**Drosophila melanogaster Tao – Serine/threonine-protein kinase Tao**

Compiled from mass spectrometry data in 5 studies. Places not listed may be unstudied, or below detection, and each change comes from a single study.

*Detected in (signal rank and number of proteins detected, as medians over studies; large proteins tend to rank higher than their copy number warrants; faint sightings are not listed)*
* larva	no. 630 of 5000 (1 study)
* prepupa	no. 930 of 6900 (1 study)
* head	no. 1800 of 5800 (2 studies, 880 to 2700)

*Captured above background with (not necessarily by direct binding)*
* oligo-dT polyA+ RNA pull-downs from Drosophila S2 cells; UV crosslinked vs non-crosslinked: 6.8× (n=3)
* oligo-dT polyA+ RNA pull-downs from Drosophila S2 cells; formaldehyde crosslinked vs non-crosslinked: 12× (n=3)
* nucleic acid affinity pull-downs from lysates of Drosophila melanogaster S2 cells; poly(I:C) vs poly(C): 82× (n=4)
* nucleic acid affinity pull-downs from lysates of Drosophila melanogaster S2 cells; poly(A:U) vs poly(U): 3.2× (n=3)